## CD5 interaction partners in mouse CD4+ T cells after 300 s of CD3 and CD4 cross-linking

CD5 is a transmembrane receptor that limits T cell activation by recruiting negative regulators once it is tyrosine-phosphorylated after T cell receptor (TCR) engagement. CD4+ T cells from mice carrying a One-Strep-tag on endogenous CD5 were activated for two days, grown in IL-2, and stimulated for five minutes by cross-linking anti-CD3 and anti-CD4 antibodies. Tagged CD5 complexes were purified on Strep-Tactin beads and compared with pull-downs from similarly treated wild-type cells.

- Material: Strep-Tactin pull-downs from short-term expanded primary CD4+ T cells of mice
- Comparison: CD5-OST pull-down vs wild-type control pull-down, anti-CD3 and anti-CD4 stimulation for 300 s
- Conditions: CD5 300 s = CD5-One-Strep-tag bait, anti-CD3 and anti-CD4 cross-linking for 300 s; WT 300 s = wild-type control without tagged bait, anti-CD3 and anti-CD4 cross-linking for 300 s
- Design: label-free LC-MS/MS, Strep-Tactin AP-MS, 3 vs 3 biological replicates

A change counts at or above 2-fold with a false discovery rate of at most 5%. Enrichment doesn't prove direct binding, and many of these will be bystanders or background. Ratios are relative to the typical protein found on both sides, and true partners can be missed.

Of 642 proteins tested, 161 were enriched.

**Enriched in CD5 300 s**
- Cd5, T-cell surface glycoprotein CD5 — 2300×, q=7e-06
- Xpo1, Exportin-1 — 180×, q=9e-05
- Ipo5, Importin-5 — 170×, q=0.0004
- Cand1, Cullin-associated NEDD8-dissociated protein 1 — 170×, q=9e-05
- Ubash3a, Ubiquitin-associated and SH3 domain-containing protein A — 120×, q=0.0002
- Cse1l, Exportin-2 — 120×, q=0.0006
- Ecpas, Proteasome adapter and scaffold protein ECM29 — 72×, q=0.0002
- Ipo7, Importin-7 — 61×, q=0.002
- Rpn2, Dolichyl-diphosphooligosaccharide--protein glycosyltransferase subunit 2 — 42×, q=0.002
- Lrpprc, Leucine-rich PPR motif-containing protein, mitochondrial — 33×, q=9e-05
- Slc25a4, ADP/ATP translocase 1 — 21×, q=0.002
- Cblb, E3 ubiquitin-protein ligase CBL-B — 19×, q=0.004
- Golga7, Golgin subfamily A member 7 — 16×, q=0.002
- Usp5, Ubiquitin carboxyl-terminal hydrolase 5 — 15×, q=0.007
- Slc25a3, Solute carrier family 25 member 3 — 14×, q=0.01
- Copb1, Coatomer subunit beta — 13×, q=0.0002
- Kpnb1, Importin subunit beta-1 — 13×, q=0.009
- Gcn1, Stalled ribosome sensor GCN1 — 13×, q=0.002
- Inpp4b, Type II inositol 3,4-bisphosphate 4-phosphatase — 13×, q=0.01
- Cd48, CD48 antigen — 11×, q=0.001
- Psmd5, 26S proteasome non-ATPase regulatory subunit 5 — 11×, q=0.003
- Ankrd13a, Ankyrin repeat domain-containing protein 13A — 11×, q=0.005
- Trap1, Heat shock protein 75 kDa, mitochondrial — 11×, q=0.002
- Umps, Uridine 5'-monophosphate synthase — 11×, q=0.007
- Dnaja2, DnaJ homolog subfamily A member 2 — 10×, q=0.005
- Stat5a, Signal transducer and activator of transcription 5A — 10×, q=0.007
- Fmnl1, Formin-like protein 1 — 10×, q=0.003
- Tgtp1/Tgtp2, T-cell-specific guanine nucleotide triphosphate-binding protein 1 — 9.6×, q=0.008
- Lman2, Vesicular integral-membrane protein VIP36 — 9.4×, q=0.004
- Tln1, Talin-1 — 9.3×, q=0.002
- Mlec, Malectin — 9.1×, q=0.002
- Bzw1, eIF5-mimic protein 2 — 8.5×, q=0.002
- Rap1gds1, Rap1 GTPase-GDP dissociation stimulator 1 — 8.2×, q=0.005
- Rab7a, Ras-related protein Rab-7a — 8×, q=0.0005
- Hadha, Trifunctional enzyme subunit alpha, mitochondrial — 7.8×, q=0.007
- Usp9x, Ubiquitin carboxyl-terminal hydrolase 9X — 7.7×, q=0.03
- Rab14, Ras-related protein Rab-14 — 7.4×, q=0.001
- Atp2a2, Sarcoplasmic/endoplasmic reticulum calcium ATPase 2 — 7.2×, q=0.05
- COX2, Cytochrome c oxidase subunit 2 — 7.1×, q=0.002
- Cox4i1, Cytochrome c oxidase subunit 4 isoform 1, mitochondrial — 6.9×, q=0.02
- Cyrib, CYFIP-related Rac1 interactor B — 6.9×, q=0.003
- Calu, Calumenin — 6.5×, q=0.002
- Gvin1, Interferon-induced very large GTPase 1 — 6.2×, q=0.001
- Itgal, Integrin alpha-L — 6.2×, q=0.008
- Rasal3, RAS protein activator like-3 — 6×, q=0.03
- Ankrd44, Serine/threonine-protein phosphatase 6 regulatory ankyrin repeat subunit B — 5.9×, q=0.004
- Copa, Coatomer subunit alpha — 5.8×, q=0.003
- Rab2a, Ras-related protein Rab-2A — 5.7×, q=0.02
- Sugt1, Protein SGT1 homolog — 5.4×, q=0.005
- Hm13, Signal peptide peptidase — 5.4×, q=0.007
- Ssr4, Translocon-associated protein subunit delta — 5.2×, q=0.02
- Gnb1, Guanine nucleotide-binding protein G(I)/G(S)/G(T) subunit beta-1 — 5.1×, q=0.002
- Uggt1, UDP-glucose:glycoprotein glucosyltransferase 1 — 5×, q=0.01
- Eif5, Eukaryotic translation initiation factor 5 — 4.9×, q=0.007
- Hadhb, Trifunctional enzyme subunit beta, mitochondrial — 4.7×, q=0.007
- Pdcd4, Programmed cell death protein 4 — 4.7×, q=0.002
- Ppp2r1a, Serine/threonine-protein phosphatase 2A 65 kDa regulatory subunit A alpha isoform — 4.6×, q=0.002
- Tmed2, Transmembrane emp24 domain-containing protein 2 — 4.4×, q=0.009
- Atp1a1, Sodium/potassium-transporting ATPase subunit alpha-1 — 4.4×, q=0.02
- Canx, Calnexin — 4.4×, q=0.003
- Ddost, Dolichyl-diphosphooligosaccharide--protein glycosyltransferase 48 kDa subunit — 4.4×, q=0.01
- Tmed10, Transmembrane emp24 domain-containing protein 10 — 4.4×, q=0.003
- Ddb1, DNA damage-binding protein 1 — 4.2×, q=0.002
- Pfkp, ATP-dependent 6-phosphofructokinase, platelet type — 4.2×, q=0.04
- Bcap31, B-cell receptor-associated protein 31 — 4.1×, q=0.009
- Cd6, T-cell differentiation antigen CD6 — 4.1×, q=0.04
- Kpna2, Importin subunit alpha-1 — 4×, q=0.02
- Rab1b, Ras-related protein Rab-1B — 3.9×, q=0.007
- Lnpep, Leucyl-cystinyl aminopeptidase — 3.9×, q=0.03
- Psmd8, 26S proteasome non-ATPase regulatory subunit 8 — 3.8×, q=0.01
- Trip13, Pachytene checkpoint protein 2 homolog — 3.8×, q=0.01
- Dnm2, Dynamin-2 — 3.8×, q=0.02
- Nfkb1, Nuclear factor NF-kappa-B p105 subunit — 3.8×, q=0.01
- Copb2, Coatomer subunit beta' — 3.7×, q=0.004
- Gimap4, GTPase IMAP family member 4 — 3.7×, q=0.04
- Slc25a5, ADP/ATP translocase 2 — 3.7×, q=0.01
- Sec22b, Vesicle-trafficking protein SEC22b — 3.7×, q=0.004
- Spn, Leukosialin — 3.6×, q=0.02
- Ptprcap, Protein tyrosine phosphatase receptor type C-associated protein — 3.5×, q=0.01
- M6pr, Cation-dependent mannose-6-phosphate receptor — 3.5×, q=0.02
- Tap2, Antigen peptide transporter 2 — 3.4×, q=0.03
- Dgka, Diacylglycerol kinase alpha — 3.4×, q=0.03
- Bax, Apoptosis regulator BAX — 3.4×, q=0.02
- Ssr1, Translocon-associated protein subunit alpha — 3.3×, q=0.05
- Arcn1, Coatomer subunit delta — 3.2×, q=0.01
- Timm50, Mitochondrial import inner membrane translocase subunit TIM50 — 3.2×, q=0.005
- Khsrp, Far upstream element-binding protein 2 — 3.2×, q=0.007
- Lbr, Delta(14)-sterol reductase LBR — 3.1×, q=0.006
- Slc16a3, Monocarboxylate transporter 4 — 3.1×, q=0.04
- Bsg, Basigin — 3.1×, q=0.03
- Hat1, Histone acetyltransferase type B catalytic subunit — 3×, q=0.01
- Pds5a, Sister chromatid cohesion protein PDS5 homolog A — 3×, q=0.03
- Dnaja1, DnaJ homolog subfamily A member 1 — 3×, q=0.02
- H2-K1, H-2 class I histocompatibility antigen, K-B alpha chain — 3×, q=0.005
- Spcs1, Signal peptidase complex subunit 1 — 3×, q=0.02
- Psme2, Proteasome activator complex subunit 2 — 2.9×, q=0.04
- Tap1, Antigen peptide transporter 1 — 2.9×, q=0.04
- Copg1, Coatomer subunit gamma-1 — 2.9×, q=0.02
- Ndufa10, NADH dehydrogenase [ubiquinone] 1 alpha subcomplex subunit 10, mitochondrial — 2.9×, q=0.04
- Stip1, Stress-induced-phosphoprotein 1 — 2.8×, q=0.03
- Emd, Emerin — 2.8×, q=0.03
- Nap1l1, Nucleosome assembly protein 1-like 1 — 2.8×, q=0.01
- Spcs2, Signal peptidase complex subunit 2 — 2.7×, q=0.03
- Tubb4b, Tubulin beta-4B chain — 2.7×, q=0.007
- Slc3a2, Amino acid transporter heavy chain SLC3A2 — 2.7×, q=0.03
- Arhgap45, Rho GTPase-activating protein 45 — 2.7×, q=0.03
- Rpn1, Dolichyl-diphosphooligosaccharide--protein glycosyltransferase subunit 1 — 2.7×, q=0.007
- Rab5c, Ras-related protein Rab-5C — 2.7×, q=0.02
- Rab8a, Ras-related protein Rab-8A — 2.7×, q=0.01
- Rab11b/Rab11a, Ras-related protein Rab-11B — 2.7×, q=0.02
- Gimap3/Gimap5, GTPase IMAP family member 3 — 2.6×, q=0.02
- Ranbp1, Ran-specific GTPase-activating protein — 2.6×, q=0.01
- Tuba1a/Tuba3a, Tubulin alpha-1A chain — 2.5×, q=0.04
- Rhog, Rho-related GTP-binding protein RhoG — 2.5×, q=0.02
- Nap1l4, Nucleosome assembly protein 1-like 4 — 2.4×, q=0.02
- Gnb2, Guanine nucleotide-binding protein G(I)/G(S)/G(T) subunit beta-2 — 2.4×, q=0.02
- Clint1, Clathrin interactor 1 — 2.4×, q=0.02
- Uqcrc2, Cytochrome b-c1 complex subunit 2, mitochondrial — 2.3×, q=0.02
- Gm12250, Interferon-gamma-inducible GTPase 10 — 2.3×, q=0.03
- Ruvbl1, RuvB-like 1 — 2.2×, q=0.009
- Acadvl, Very long-chain specific acyl-CoA dehydrogenase, mitochondrial — 2.2×, q=0.03
- Tapbp, Tapasin — 2.2×, q=0.02
- Tardbp, TAR DNA-binding protein 43 — 2.1×, q=0.04
- Tubb5, Tubulin beta-5 chain — 2.1×, q=0.03
- Tuba1b, Tubulin alpha-1B chain — 2.1×, q=0.02
- Stat1, Signal transducer and activator of transcription 1 — 2.1×, q=0.02
- Tuba4a, Tubulin alpha-4A chain — 2×, q=0.03

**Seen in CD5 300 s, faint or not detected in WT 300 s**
- Snx5, Sorting nexin-5 — 3/3 replicates
- Acbd3, Golgi resident protein GCP60 — 3/3 replicates
- Ap3b1, AP-3 complex subunit beta-1 — 3/3 replicates
- Adgre5, Adhesion G protein-coupled receptor E5 — 3/3 replicates
- Bzw2, eIF5-mimic protein 1 — 3/3 replicates
- Msh2, DNA mismatch repair protein Msh2 — 3/3 replicates
- Edc4, Enhancer of mRNA-decapping protein 4 — 3/3 replicates
- Plin3, Perilipin-3 — 3/3 replicates
- Por, NADPH--cytochrome P450 reductase — 3/3 replicates
- Atp2a3, Sarcoplasmic/endoplasmic reticulum calcium ATPase 3 — 3/3 replicates
- Nup93, Nuclear pore complex protein Nup93 — 3/3 replicates
- Pals2, Protein PALS2 — 3/3 replicates
- Xpo5, Exportin-5 — 3/3 replicates
- Ipo11, Importin-11 — 3/3 replicates
- Ppp2r1b, Serine/threonine-protein phosphatase 2A 65 kDa regulatory subunit A beta isoform — 3/3 replicates
- Nbeal2, Neurobeachin-like protein 2 — 3/3 replicates
- Hmox2, Heme oxygenase 2 — 3/3 replicates
- Snx6, Sorting nexin-6 — 3/3 replicates
- Rdh11, Retinol dehydrogenase 11 — 3/3 replicates
- Rap1a, Ras-related protein Rap-1A — 3/3 replicates
- Tnpo3, Transportin-3 — 3/3 replicates
- Cwc22, Pre-mRNA-splicing factor CWC22 homolog — 3/3 replicates
- Sun2, SUN domain-containing protein 2 — 3/3 replicates
- Rap2c/Rap2a, Ras-related protein Rap-2c — 3/3 replicates
- Srrm2, Serine/arginine repetitive matrix protein 2 — 3/3 replicates
- Rer1, Protein RER1 — 3/3 replicates
- Atxn10, Ataxin-10 — 3/3 replicates
- Ckap5, Cytoskeleton-associated protein 5 — 3/3 replicates
- Epb41l2, Band 4.1-like protein 2 — 3/3 replicates
- Golt1b, Vesicle transport protein GOT1B — 3/3 replicates
- Ric8a, Chaperone Ric-8A — 3/3 replicates
- Gapvd1, GTPase-activating protein and VPS9 domain-containing protein 1 — 3/3 replicates
- Dpp4, Dipeptidyl peptidase 4 — 3/3 replicates
- Bcap29, B-cell receptor-associated protein 29 — 3/3 replicates

Two negative regulators of TCR signalling are prominent: the phosphatase UBASH3A and the E3 ubiquitin ligase CBL-B. Several mitochondrial carriers and ER trafficking proteins also co-purify, and these may reflect membrane co-purification rather than direct binding.